== Fkbp15, FK506-binding protein 15 in Mus musculus [Q6P9Q6] (entries 1 to 164 of 328) ==

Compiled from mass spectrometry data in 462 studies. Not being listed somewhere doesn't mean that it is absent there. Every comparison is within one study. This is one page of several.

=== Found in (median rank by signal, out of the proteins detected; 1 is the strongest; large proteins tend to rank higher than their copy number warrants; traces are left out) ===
• lineage-negative bone marrow cells — rank 320 of 4000 (1 study)
• liver endothelial cells — rank 450 of 4100 (1 study)
• dorsal root ganglion macrophages — rank 320 of 1900 (1 study)
• liver sinusoidal endothelial cells — rank 610 of 6500 (1 study)
• B16-F10 cells — rank 760 of 7400 (1 study)
• naive CD4+ T cells — rank 600 of 4200 (2 studies, 420 to 790)
• saliva — rank 520 of 2700 (1 study)
• peritoneal exudate cells — rank 760 of 4700 (1 study)
• bone marrow inflammatory monocytes — rank 1000 of 6700 (1 study)
• bone marrow-derived macrophages — rank 800 of 4300 (12 studies, middle half 700 to 1500)
• macrophages — rank 950 of 5500 (2 studies, 620 to 1300)
• B cells — rank 1100 of 6000 (3 studies, 550 to 1300)
• ML-1 cells — rank 1100 of 7000 (1 study)
• forebrain — rank 1200 of 7600 (1 study)
• midbrain — rank 1000 of 5100 (1 study)
• N9 microglia — rank 1200 of 6300 (1 study)
• MIN6 cells — rank 1300 of 8300 (1 study)
• MH22a cells — rank 1200 of 6300 (1 study)
• immortalized macrophages — rank 880 of 3400 (2 studies, 780 to 970)
• peritoneal mast cells — rank 1000 of 4700 (1 study)
• AML cells — rank 1200 of 5600 (1 study)
• peritoneal macrophages — rank 1400 of 6800 (1 study)
• reticulocytes — rank 760 of 2000 (1 study)
• bone marrow-derived macrophages (Mus musculus with Mycobacterium avium) — rank 790 of 2100 (1 study)
• blood progenitor cells — rank 1500 of 8300 (1 study)
• bone marrow neutrophils — rank 1100 of 3800 (2 studies, 970 to 1100)
• spleen B cells — rank 1300 of 5900 (2 studies, 1000 to 1600)
• preosteoclasts — rank 1300 of 5600 (1 study)
• Hoxb8-derived macrophages — rank 1200 of 5100 (2 studies, 850 to 1700)
• diaphragm — rank 1400 of 6100 (1 study)
• glomeruli — rank 1800 of 9700 (1 study)
• alveolar macrophages — rank 1100 of 4000 (1 study)
• blood basophils — rank 1100 of 3700 (1 study)
• mini-oocytes — rank 1500 of 6000 (1 study)
• activated CD4+ T cells — rank 1300 of 4600 (2 studies, 1200 to 1400)
• bone marrow monocytes — rank 1200 of 4100 (1 study)
• induced regulatory T cells — rank 1200 of 3800 (1 study)
• mast cells — rank 1600 of 6600 (1 study)
• E0771 cells — rank 1500 of 6000 (1 study)
• spinal cord macrophages — rank 1800 of 8400 (1 study)
• RAW264.7 cells — rank 1400 of 4900 (5 studies, 740 to 2100)
• cultured microglia — rank 1700 of 7000 (1 study)
• colon epithelium (Mus musculus with Citrobacter rodentium) — rank 1600 of 6300 (1 study)
• MutuDC cells — rank 1700 of 6400 (1 study)
• lung neutrophils — rank 1300 of 4000 (2 studies, 990 to 1600)
• microglia — rank 1600 of 6000 (9 studies, middle half 1500 to 2000)
• lymph node T cells — rank 1700 of 7000 (1 study)
• spleen T cells — rank 1200 of 3300 (1 study)
• kidney glomerulus — rank 2000 of 8800 (1 study)
• B16 cells — rank 1600 of 5600 (1 study)
• cortical astrocytes — rank 1800 of 6500 (1 study)
• activated splenocytes — rank 1600 of 5000 (1 study)
• activated B cells — rank 1900 of 7800 (2 studies, 1800 to 2100)
• spermatocytes — rank 1900 of 7000 (1 study)
• colon (Mus musculus with Citrobacter rodentium) — rank 1500 of 4700 (1 study)
• marginal zone B cells — rank 1600 of 4900 (1 study)
• splenic marginal zone B cells — rank 1600 of 4900 (1 study)
• Hoxb8-derived neutrophils — rank 1400 of 3900 (1 study)
• lung fibroblasts — rank 1900 of 7100 (1 study)
• Th2 cells — rank 1900 of 7200 (2 studies, 1800 to 2100)
• osteoclasts — rank 1400 of 3400 (1 study)
• immortalized bone marrow-derived macrophages — rank 1600 of 4400 (5 studies, 1100 to 2800)
• pericytes — rank 1700 of 5000 (1 study)
• cytotoxic T cells — rank 1900 of 6600 (5 studies, 1600 to 2700)
• CD4+ T cells — rank 2000 of 7100 (7 studies, 1000 to 3600)
• epididymal white adipose tissue — rank 1800 of 5500 (4 studies, 1600 to 3600)
• thalamus — rank 2300 of 8800 (1 study)
• spinal cord stem cell cultures — rank 1700 of 4900 (1 study)
• Ba/F3 cells — rank 1800 of 5300 (2 studies, 1700 to 1900)
• hepatocytes — rank 2100 of 6600 (3 studies, 1700 to 3200)
• ovary — rank 2100 of 6900 (2 studies, 1800 to 2500)
• NIH-3T3 cells — rank 1800 of 5300 (6 studies, 180 to 2900)
• gonadal white adipocytes — rank 2200 of 7600 (1 study)
• glomerular endothelial cells — rank 1600 of 4000 (1 study)
• spleen — rank 2100 of 6600 (11 studies, middle half 1800 to 2300)
• colon epithelial cells — rank 2000 of 5800 (4 studies, 1100 to 2800)
• intestine — rank 2300 of 7600 (3 studies, 1800 to 3300)
• synovial fluid cells — rank 1500 of 3100 (1 study)
• Paneth cells (Mus musculus with Salmonella enterica) — rank 1800 of 4600 (1 study)
• Paneth cells — rank 1800 of 4600 (1 study)
• embryo head — rank 2300 of 7400 (1 study)
• CD8+ T cells — rank 2200 of 6600 (13 studies, middle half 2000 to 3000)
• kidney abscess (Mus musculus with Staphylococcus aureus) — rank 1200 of 2100 (1 study)
• bone marrow-derived dendritic cells — rank 1400 of 2900 (2 studies, 1300 to 1500)
• thymus — rank 2400 of 7800 (3 studies, 2100 to 2600)
• gastric epithelial cells — rank 1800 of 4400 (1 study)
• intestinal crypts — rank 1700 of 4100 (1 study)
• blood myeloid cells — rank 2100 of 6000 (1 study)
• full-grown oocytes — rank 1800 of 4200 (1 study)
• bone marrow — rank 2200 of 6200 (3 studies, 1700 to 2600)
• cortical neurons (Mus musculus with West Nile virus) — rank 2000 of 4800 (1 study)
• cultured hippocampal neurons — rank 1900 of 4400 (1 study)
• BMA3.1A7 cells — rank 2100 of 5500 (1 study)
• lung — rank 2200 of 5700 (19 studies, middle half 1800 to 2400)
• primary neurons — rank 2800 of 9200 (1 study)
• spermatogonia — rank 2500 of 7300 (1 study)
• bone marrow pro/pre-B cells — rank 1900 of 4200 (1 study)
• abscess interface (Mus musculus with Staphylococcus aureus) — rank 1400 of 2200 (1 study)
• visceral adipose tissue — rank 2300 of 6300 (2 studies, 2000 to 2600)
• podocytes — rank 2200 of 5500 (2 studies, 2000 to 2300)
• skin — rank 2200 of 5400 (2 studies, 1600 to 2700)
• cerebral cortex — rank 2400 of 6600 (5 studies, 2000 to 3800)
• cortical neurons — rank 2300 of 6200 (4 studies, 1500 to 4100)
• spinal cord neural stem cells — rank 2200 of 5400 (1 study)
• IMG microglial cells — rank 2600 of 7700 (2 studies, 2400 to 2800)
• femur — rank 2300 of 6200 (1 study)
• colon — rank 2600 of 7500 (5 studies, 2000 to 4200)
• liver — rank 2200 of 5300 (63 studies, middle half 1700 to 2500)
• subcutaneous adipose tissue — rank 2400 of 6200 (2 studies, 2000 to 2700)
• heart left ventricle — rank 2100 of 5000 (3 studies, 1800 to 2900)
• astrocytes — rank 2500 of 6800 (2 studies, 1900 to 3000)
• lung tumor — rank 2100 of 5000 (2 studies, 1900 to 2400)
• fibroblasts — rank 2400 of 6400 (2 studies, 1900 to 2900)
• J774A.1 cells — rank 2300 of 5900 (1 study)
• cortical GFP-negative cells — rank 1900 of 3900 (2 studies, 1600 to 2200)
• NSC-34 cells — rank 2400 of 6300 (1 study)
• natural killer cells — rank 2100 of 4600 (2 studies, 1900 to 2300)
• bone marrow-derived dendritic cells (Mus musculus with Murine coronavirus) — rank 1600 of 2600 (1 study)
• adipose tissue — rank 2600 of 6500 (1 study)
• naive CD8+ T cells — rank 2200 of 4700 (2 studies, 1900 to 2600)
• RAW264.7 cells (Mus musculus with Streptococcus suis) — rank 1700 of 2800 (1 study)
• glomerulus — rank 2500 of 6100 (3 studies, 1200 to 2700)
• stomach — rank 2900 of 7700 (3 studies, 2400 to 3100)
• paw skin — rank 2700 of 6900 (2 studies, 2500 to 2900)
• forearm bone — rank 2600 of 6400 (1 study)
• pelvis — rank 2600 of 6100 (1 study)
• Th17 cells — rank 2600 of 6000 (1 study)
• calvarial osteoblasts — rank 2300 of 4800 (1 study)
• subcutaneous white adipose tissue — rank 2600 of 6100 (3 studies, 1400 to 2700)
• Hoxb8 progenitor cells — rank 2300 of 4800 (1 study)
• kidney — rank 2500 of 5800 (20 studies, middle half 2000 to 2600)
• splenic red pulp macrophages — rank 2700 of 6400 (1 study)
• sciatic nerve — rank 2800 of 6700 (4 studies, 1700 to 3600)
• hepatoma cells — rank 3200 of 8600 (1 study)
• T cells — rank 2700 of 6100 (3 studies, 1500 to 2700)
• dorsal root ganglion — rank 3100 of 7900 (3 studies, 1700 to 3300)
• CGR8 cells — rank 2700 of 6000 (1 study)
• NCU10K cells — rank 2100 of 3600 (1 study)
• gonadal adipose tissue — rank 2800 of 6400 (1 study)
• brain — rank 2800 of 6300 (22 studies, middle half 2200 to 3400)
• skin fibroblasts — rank 2600 of 5400 (1 study)
• distal colon — rank 2800 of 6000 (1 study)
• leukemia stem cells — rank 2800 of 6100 (2 studies, 2400 to 3100)
• pancreas — rank 3000 of 7000 (3 studies, 660 to 3500)
• mesangial cells — rank 2100 of 3500 (1 study)
• sublingual gland — rank 2200 of 3900 (1 study)
• frontal cortex — rank 2700 of 5400 (2 studies, 1100 to 4200)
• BV-2 cells — rank 2800 of 6100 (4 studies, 830 to 4100)
• embryonic fibroblasts — rank 2900 of 6500 (18 studies, middle half 2000 to 3600)
• large intestine — rank 3100 of 7300 (1 study)
• tenocytes — rank 2900 of 6200 (1 study)
• proximal colon — rank 2800 of 5900 (1 study)
• mIMCD3 cells — rank 2700 of 5500 (1 study)
• LLC cells — rank 2700 of 5500 (1 study)
• heart — rank 2600 of 4700 (10 studies, middle half 2000 to 3600)
• muscle — rank 2200 of 3500 (1 study)
• γδT17 cells — rank 2900 of 6100 (1 study)
• ileum — rank 3000 of 6100 (1 study)
• brain endothelial cells — rank 2500 of 4300 (5 studies, 1600 to 2900)
• hippocampal neurons — rank 3300 of 7300 (2 studies, 2800 to 3700)
• intestinal epithelial cells — rank 3300 of 7300 (1 study)
• preCFU-E bone marrow progenitors — rank 2500 of 4400 (1 study)
• submandibular gland — rank 2400 of 3900 (1 study)
• testis — rank 3300 of 7200 (3 studies, 3100 to 4400)